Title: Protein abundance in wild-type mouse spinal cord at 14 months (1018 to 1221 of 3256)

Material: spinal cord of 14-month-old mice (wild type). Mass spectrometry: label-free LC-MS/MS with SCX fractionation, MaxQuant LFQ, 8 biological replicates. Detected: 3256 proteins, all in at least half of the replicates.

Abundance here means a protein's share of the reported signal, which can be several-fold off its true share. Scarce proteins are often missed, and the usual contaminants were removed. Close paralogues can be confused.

rank	gene	accession	name	amount (ppm)	found_in
1018	Cplx2	P84086	Complexin-2	140	7/8
1019	Cops2	P61202	COP9 signalosome complex subunit 2	140	8/8
1020	Klc1	O88447	Kinesin light chain 1	140	8/8
1021	Hp1bp3	Q3TEA8	Heterochromatin protein 1-binding protein 3	140	8/8
1022	Ncs1	Q8BNY6	Neuronal calcium sensor 1	140	8/8
1023	Tpp2	Q64514	Tripeptidyl-peptidase 2	140	8/8
1024	Bag3	Q9JLV1	BAG family molecular chaperone regulator 3	130	8/8
1025	Jpt2	Q6PGH2	Jupiter microtubule associated homolog 2	130	8/8
1026	Ndufb6	Q3UIU2	NADH dehydrogenase [ubiquinone] 1 beta subcomplex subunit 6	130	8/8
1027	P06330	P06330	Ig heavy chain V region AC38 205.12	130	7/8
1028	Stxbp6	Q8R3T5	Syntaxin-binding protein 6	130	8/8
1029	Tomm34	Q9CYG7	Mitochondrial import receptor subunit TOM34	130	8/8
1030	Abce1	P61222	ATP-binding cassette sub-family E member 1	130	8/8
1031	Ptgds	O09114	Prostaglandin-H2 D-isomerase	130	7/8
1032	Erp29	P57759	Endoplasmic reticulum resident protein 29	130	8/8
1033	Set	Q9EQU5	Protein SET	130	8/8
1034	Ubfd1	Q78JW9	Ubiquitin domain-containing protein UBFD1	130	8/8
1035	Tpm4	Q6IRU2	Tropomyosin alpha-4 chain	130	8/8
1036	Snx1	Q9WV80	Sorting nexin-1	130	8/8
1037	Pcca	Q91ZA3	Propionyl-CoA carboxylase alpha chain, mitochondrial	130	8/8
1038	Epdr1	Q99M71	Mammalian ependymin-related protein 1	130	8/8
1039	Pa2g4	P50580	Proliferation-associated protein 2G4	130	8/8
1040	Mug1	P28665	Murinoglobulin-1	130	8/8
1041	Fech	P22315	Ferrochelatase, mitochondrial	130	8/8
1042	Ubxn1	Q922Y1	UBX domain-containing protein 1	130	6/8
1043	Arl8a	Q8VEH3	ADP-ribosylation factor-like protein 8A	130	8/8
1044	Ptms	Q9D0J8	Parathymosin	130	8/8
1045	Aifm1	Q9Z0X1	Apoptosis-inducing factor 1, mitochondrial	130	8/8
1046	Map6d1	Q14BB9	MAP6 domain-containing protein 1	130	8/8
1047	Pccb	Q99MN9	Propionyl-CoA carboxylase beta chain, mitochondrial	130	8/8
1048	Kng1	O08677	Kininogen-1	130	8/8
1049	Dync1li2	Q6PDL0	Cytoplasmic dynein 1 light intermediate chain 2	130	8/8
1050	Alg2	Q9DBE8	Alpha-1,3/1,6-mannosyltransferase ALG2	130	8/8
1051	Pdcd10	Q8VE70	Programmed cell death protein 10	130	8/8
1052	Hdgfl3	Q9JMG7	Hepatoma-derived growth factor-related protein 3	130	8/8
1053	C3	P01027	Complement C3	130	8/8
1054	Klc2	Q91YS4	Kinesin light chain	130	8/8
1055	Cpm	Q80V42	Carboxypeptidase M	130	8/8
1056	Caprin1	Q60865	Caprin-1	130	8/8
1057	Ccdc92	Q8VDN4	Coiled-coil domain-containing protein 92	130	8/8
1058	Eprs1	Q8CGC7	Bifunctional glutamate/proline--tRNA ligase	130	8/8
1059	Igbp1	Q61249	Immunoglobulin-binding protein 1	130	7/8
1060	Coro1c	Q9WUM4	Coronin-1C	130	8/8
1061	Cyfip2	Q5SQX6	Cytoplasmic FMR1-interacting protein 2	130	8/8
1062	Rab18	P35293	Ras-related protein Rab-18	130	8/8
1063	Nudc	O35685	Nuclear migration protein nudC	130	8/8
1064	Cnrip1	Q5M8N0	CB1 cannabinoid receptor-interacting protein 1	130	8/8
1065	Vta1	Q9CR26	Vacuolar protein sorting-associated protein VTA1 homolog	130	8/8
1066	Cavin1	O54724	Caveolae-associated protein 1	130	8/8
1067	Gspt1	Q8R050	Eukaryotic peptide chain release factor GTP-binding subunit ERF3A	130	8/8
1068	Ppp1r2	Q9DCL8	Protein phosphatase inhibitor 2	130	8/8
1069	Ptpn11	P35235	Tyrosine-protein phosphatase non-receptor type 11	130	8/8
1070	Nipsnap2	O55126	Protein NipSnap homolog 2	130	8/8
1071	Ppp5c	Q60676	Serine/threonine-protein phosphatase 5	130	8/8
1072	Hexb	P20060	Beta-hexosaminidase subunit beta	120	8/8
1073	Idh1	O88844	Isocitrate dehydrogenase [NADP] cytoplasmic	120	8/8
1074	Fahd2a	Q3TC72	Oxaloacetate tautomerase Fahd2a, mitochondrial	120	8/8
1075	Abhd12	Q99LR1	Lysophosphatidylserine lipase ABHD12	120	8/8
1076	Dhrs1	Q99L04	Dehydrogenase/reductase SDR family member 1	120	8/8
1077	Rps13	P62301	Small ribosomal subunit protein uS15	120	8/8
1078	H1-2	P15864	Histone H1.2	120	4/8
1079	Q91V76	Q91V76	Ester hydrolase C11orf54 homolog	120	8/8
1080	Snap47	Q8R570	Synaptosomal-associated protein 47	120	8/8
1081	Rmdn3	Q3UJU9	Regulator of microtubule dynamics protein 3	120	8/8
1082	As3mt	Q91WU5	Arsenite methyltransferase	120	8/8
1083	Dag1	Q62165	Dystroglycan 1	120	8/8
1084	Ctsb	P10605	Cathepsin B	120	8/8
1085	Mtch1	Q791T5	Mitochondrial carrier homolog 1	120	6/8
1086	Pcyt2	Q922E4	Ethanolamine-phosphate cytidylyltransferase	120	8/8
1087	Golga7	Q91W53	Golgin subfamily A member 7	120	8/8
1088	Por	P37040	NADPH--cytochrome P450 reductase	120	8/8
1089	Inpp1	P49442	Inositol polyphosphate 1-phosphatase	120	8/8
1090	Gda	Q9R111	Guanine deaminase	120	8/8
1091	Atl1	Q8BH66	Atlastin-1	120	8/8
1092	Gls	D3Z7P3	Glutaminase kidney isoform, mitochondrial	120	8/8
1093	Decr1	Q9CQ62	2,4-dienoyl-CoA reductase [(3E)-enoyl-CoA-producing], mitochondrial	120	8/8
1094	Gnai1	B2RSH2	Guanine nucleotide-binding protein G(i) subunit alpha-1	120	8/8
1095	Sugt1	Q9CX34	Protein SGT1 homolog	120	8/8
1096	Hnrnpm	Q9D0E1	Heterogeneous nuclear ribonucleoprotein M	120	8/8
1097	Lcp1	Q61233	Plastin-2	120	8/8
1098	Eif2s3x	Q9Z0N1	Eukaryotic translation initiation factor 2 subunit 3, X-linked	120	8/8
1099	Ttc1	Q91Z38	Tetratricopeptide repeat protein 1	120	8/8
1100	Ube2o	Q6ZPJ3	(E3-independent) E2 ubiquitin-conjugating enzyme UBE2O	120	8/8
1101	Rps19	Q9CZX8	Small ribosomal subunit protein eS19	120	8/8
1102	Nnt	Q61941	NAD(P) transhydrogenase, mitochondrial	120	5/8
1103	Cmpk2	Q3U5Q7	UMP-CMP kinase 2, mitochondrial	120	8/8
1104	Eloc	P83940	Elongin-C	120	8/8
1105	Hdgf	P51859	Hepatoma-derived growth factor	120	8/8
1106	Elavl1	P70372	ELAV-like protein 1	120	8/8
1107	Gsr	P47791	Glutathione reductase, mitochondrial	120	8/8
1108	Fermt2	Q8CIB5	Fermitin family homolog 2	120	8/8
1109	Itih3	Q61704	Inter-alpha-trypsin inhibitor heavy chain H3	120	8/8
1110	Tspan7	Q62283	Tetraspanin-7	120	5/8
1111	Blmh	Q8R016	Bleomycin hydrolase	120	8/8
1112	Dars1	Q922B2	Aspartate--tRNA ligase, cytoplasmic	120	8/8
1113	Josd2	Q9CR30	Josephin-2	120	5/8
1114	Sult4a1	P63046	Sulfotransferase 4A1	120	8/8
1115	Wbp2	P97765	WW domain-binding protein 2	120	8/8
1116	Dctn3	Q9Z0Y1	Dynactin subunit 3	120	8/8
1117	Agl	F8VPN4	Glycogen debranching enzyme	120	8/8
1118	Tecr	Q9CY27	Very-long-chain enoyl-CoA reductase	120	8/8
1119	Cyfip1	Q7TMB8	Cytoplasmic FMR1-interacting protein 1	120	8/8
1120	Fmnl2	A2APV2	Formin-like protein 2	120	8/8
1121	Gprc5b	Q923Z0	G-protein coupled receptor family C group 5 member B	120	8/8
1122	Gstk1	Q9DCM2	Glutathione S-transferase kappa 1	120	8/8
1123	Tbca	P48428	Tubulin-specific chaperone A	120	8/8
1124	Ahnak	E9Q616	AHNAK nucleoprotein	120	8/8
1125	Srsf2	Q62093	Serine/arginine-rich splicing factor 2	120	8/8
1126	App	P12023	Amyloid-beta precursor protein	120	8/8
1127	Gk	Q64516	Glycerol kinase	110	8/8
1128	Prkar1a	Q9DBC7	cAMP-dependent protein kinase type I-alpha regulatory subunit	110	8/8
1129	Zyx	Q62523	Zyxin	110	8/8
1130	Slc25a25	A2ASZ8	Mitochondrial adenyl nucleotide antiporter SLC25A25	110	8/8
1131	Ppp1cc	P63087	Serine/threonine-protein phosphatase PP1-gamma catalytic subunit	110	8/8
1132	Sorbs1	D3Z5J3	Sorbin and SH3 domain containing 1	110	8/8
1133	Chmp5	Q9D7S9	Charged multivesicular body protein 5	110	8/8
1134	Wdr7	Q920I9	WD repeat-containing protein 7	110	8/8
1135	Arpc4	P59999	Actin-related protein 2/3 complex subunit 4	110	8/8
1136	Phpt1	Q9DAK9	14 kDa phosphohistidine phosphatase	110	8/8
1137	Polr2m	A0A3B2WBC6	Polymerase (RNA) II (DNA directed) polypeptide M	110	8/8
1138	Ndrg3	Q9QYF9	Protein NDRG3	110	8/8
1139	Prkcb	P68404	Protein kinase C beta type	110	8/8
1140	Eif1	P48024	Eukaryotic translation initiation factor 1	110	5/8
1141	Opcml	G5E8G3	Opioid binding protein/cell adhesion molecule-like	110	8/8
1142	Tpp1	O89023	Tripeptidyl-peptidase 1	110	8/8
1143	Prkca	P20444	Protein kinase C alpha type	110	8/8
1144	H1-5	P43276	Histone H1.5	110	8/8
1145	Bsn	O88737	Protein bassoon	110	8/8
1146	Bola2	Q8BGS2	BolA-like protein 2	110	8/8
1147	Timm10	P62073	Mitochondrial import inner membrane translocase subunit Tim10	110	8/8
1148	Lonp1	Q8CGK3	Lon protease homolog, mitochondrial	110	8/8
1149	Stx7	O70439	Syntaxin-7	110	8/8
1150	Vgf	Q0VGU4	Neurosecretory protein VGF	110	8/8
1151	Cops6	O88545	COP9 signalosome complex subunit 6	110	8/8
1152	Vps4a	Q8VEJ9	Vacuolar protein sorting-associated protein 4A	110	8/8
1153	Dmxl2	Q8BPN8	DmX-like protein 2	110	8/8
1154	Rps7	P62082	Small ribosomal subunit protein eS7	110	8/8
1155	Folh1	O35409	Glutamate carboxypeptidase 2	110	8/8
1156	Enah	Q03173	Protein enabled homolog	110	8/8
1157	Nid1	P10493	Nidogen-1	110	8/8
1158	Lnpk	Q7TQ95	Endoplasmic reticulum junction formation protein lunapark	110	8/8
1159	Farp1	F8VPU2	FERM, ARHGEF and pleckstrin domain-containing protein 1	110	8/8
1160	Magi1	Q6RHR9	Membrane-associated guanylate kinase, WW and PDZ domain-containing protein 1	110	8/8
1161	Sord	Q64442	Sorbitol dehydrogenase	110	8/8
1162	Abr	Q5SSL4	Active breakpoint cluster region-related protein	110	8/8
1163	Psmc5	P62196	26S proteasome regulatory subunit 8	110	8/8
1164	Anxa7	Q07076	Annexin A7	110	8/8
1165	Hspg2	Q05793	Basement membrane-specific heparan sulfate proteoglycan core protein	110	8/8
1166	Snrnp200	Q6P4T2	U5 small nuclear ribonucleoprotein 200 kDa helicase	110	8/8
1167	Rpl27a	P14115	Large ribosomal subunit protein uL15	110	8/8
1168	Myh14	Q6URW6	Myosin-14	110	8/8
1169	Eml2	Q7TNG5	Echinoderm microtubule-associated protein-like 2	110	8/8
1170	Apoa4	P06728	Apolipoprotein A-IV	110	8/8
1171	Ap1m1	P35585	AP-1 complex subunit mu-1	110	8/8
1172	Agfg1	Q8K2K6	Arf-GAP domain and FG repeat-containing protein 1	110	8/8
1173	Prps1	Q9D7G0	Ribose-phosphate pyrophosphokinase 1	110	8/8
1174	Dnaja2	Q9QYJ0	DnaJ homolog subfamily A member 2	110	8/8
1175	Tagln	P37804	Transgelin	110	8/8
1176	Nucb1	Q02819	Nucleobindin-1	110	8/8
1177	Esyt1	Q3U7R1	Extended synaptotagmin-1	110	8/8
1178	Ppp2r5e	Q61151	Serine/threonine-protein phosphatase 2A 56 kDa regulatory subunit epsilon isoform	110	8/8
1179	Pdia6	Q3TML0	Protein disulfide-isomerase A6	110	8/8
1180	Acsf2	Q8VCW8	Medium-chain acyl-CoA ligase ACSF2, mitochondrial	110	8/8
1181	Tpd52	Q62393	Tumor protein D52	110	8/8
1182	Arrb1	Q8BWG8	Beta-arrestin-1	110	8/8
1183	Tbcb	Q9D1E6	Tubulin-folding cofactor B	110	8/8
1184	Acadm	P45952	Medium-chain specific acyl-CoA dehydrogenase, mitochondrial	110	8/8
1185	Dpp3	Q99KK7	Dipeptidyl peptidase 3	110	8/8
1186	Cfap36	Q8C6E0	Cilia- and flagella-associated protein 36	110	8/8
1187	Kif2a	P28740	Kinesin-like protein KIF2A	110	8/8
1188	Rab10	P61027	Ras-related protein Rab-10	110	8/8
1189	Trappc3	O55013	Trafficking protein particle complex subunit 3	110	8/8
1190	Nap1l1	P28656	Nucleosome assembly protein 1-like 1	110	8/8
1191	Nadk2	Q8C5H8	NAD kinase 2, mitochondrial	110	8/8
1192	Cacna2d1	O08532	Voltage-dependent calcium channel subunit alpha-2/delta-1	110	8/8
1193	Rock2	F8VPK5	Rho-associated protein kinase	110	8/8
1194	Arpc5	Q9CPW4	Actin-related protein 2/3 complex subunit 5	100	8/8
1195	Ddx3x/D1Pas1	Q62167	ATP-dependent RNA helicase DDX3X	100	8/8
1196	Pdk3	Q922H2	[Pyruvate dehydrogenase (acetyl-transferring)] kinase isozyme 3, mitochondrial	100	8/8
1197	Atp8a1	P70704	Phospholipid-transporting ATPase IA	100	8/8
1198	Cab39	Q06138	Calcium-binding protein 39	100	8/8
1199	Scrn1	Q9CZC8	Secernin-1	100	8/8
1200	Lrrc59	Q922Q8	Leucine-rich repeat-containing protein 59	100	8/8
1201	Pex5l	F8SLQ3	PEX5-related protein	100	8/8
1202	Rab6a	P35279	Ras-related protein Rab-6A	100	5/8
1203	Prkar2a	P12367	cAMP-dependent protein kinase type II-alpha regulatory subunit	100	8/8
1204	L1cam	P11627	Neural cell adhesion molecule L1	100	8/8
1205	Elmo1	Q8BPU7	Engulfment and cell motility protein 1	100	8/8
1206	Rpl9	P51410	Large ribosomal subunit protein uL6	100	7/8
1207	Sparcl1	P70663	SPARC-like protein 1	100	8/8
1208	Timm44	O35857	Mitochondrial import inner membrane translocase subunit TIM44	100	8/8
1209	Atad1	Q9D5T0	Outer mitochondrial transmembrane helix translocase	100	8/8
1210	Psmd11	Q8BG32	26S proteasome non-ATPase regulatory subunit 11	100	8/8
1211	Ighg1	P01868	Ig gamma-1 chain C region secreted form	100	8/8
1212	Myh2	G3UW82	Myosin-2	100	7/8
1213	Tjp1	P39447	Tight junction protein 1	100	8/8
1214	Nars1	Q8BP47	Asparagine--tRNA ligase, cytoplasmic	100	8/8
1215	Bdh1	Q80XN0	D-beta-hydroxybutyrate dehydrogenase, mitochondrial	100	8/8
1216	Srsf3	P84104	Serine/arginine-rich splicing factor 3	100	8/8
1217	Farsa	Q8C0C7	Phenylalanine--tRNA ligase alpha subunit	100	8/8
1218	Ociad1	Q9CRD0	OCIA domain-containing protein 1	100	8/8
1219	Abi1	Q8CBW3	Abl interactor 1	100	8/8
1220	Rpl13a	P19253	Large ribosomal subunit protein uL13	100	8/8
1221	Stx12	Q9ER00	Syntaxin-12	100	8/8